**Homo sapiens RTFDC1 (Protein RTF2 homolog) [A0A0A0MQR2]**

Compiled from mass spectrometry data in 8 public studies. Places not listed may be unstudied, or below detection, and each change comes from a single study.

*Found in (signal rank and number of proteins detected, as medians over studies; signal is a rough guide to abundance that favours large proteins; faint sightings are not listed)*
* LM2 cells: #2300 of 7400 (1 study)
* T-ALL cells: #2300 of 7500 (1 study)
* iPSC-derived microglia: #2800 of 6500 (1 study)
* neutrophils: #1900 of 2900 (1 study)
* CHME3 cells: #2400 of 3800 (1 study)
* giant cell tumor of bone cells: #3400 of 7000 (1 study)
* osteosarcoma cells: #3400 of 7100 (1 study)
* bone marrow mesenchymal stem cells: #3700 of 7100 (1 study)
* osteoblasts: #3900 of 7100 (1 study)

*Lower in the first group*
* day 11 of differentiation vs day 0 iPSCs, in human Ff-I01 iPSCs differentiated into hepatocyte-like cells in 2D culture: 1.5× (n=3)
* day 13 of differentiation vs day 0 iPSCs, in human Ff-I01 iPSCs differentiated into hepatocyte-like cells in 2D culture: 1.8× (n=3)
* day 17 of differentiation vs day 0 iPSCs, in human Ff-I01 iPSCs differentiated into hepatocyte-like cells in 2D culture: 3× (n=2)
* day 21 of differentiation vs day 0 iPSCs, in human Ff-I01 iPSCs differentiated into hepatocyte-like cells in 2D culture: 2.5× (n=3)
* day 59 duct-like organoids vs day 13 pancreatic progenitors, in pancreatic cells differentiated in vitro from human embryonic stem cell line HUES8: 1.4× (n=3)